## hgs, Hepatocyte growth factor-regulated tyrosine kinase substrate, Danio rerio [E9QCS7]

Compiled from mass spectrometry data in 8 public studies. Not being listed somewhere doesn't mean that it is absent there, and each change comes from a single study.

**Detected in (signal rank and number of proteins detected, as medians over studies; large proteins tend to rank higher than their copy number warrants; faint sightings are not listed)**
larval trunk [no. 2100 of 5700 (1 study)]
embryo [no. 2200 of 5700 (2 studies, 2100 to 2400)]
liver [no. 2200 of 5200 (1 study)]
atrium [no. 2200 of 5300 (1 study)]
ventricle [no. 2200 of 5000 (1 study)]
sperm [no. 2300 of 4700 (1 study)]
eye [no. 1800 of 2700 (1 study)]
PAC2 cells [no. 3000 of 6400 (1 study)]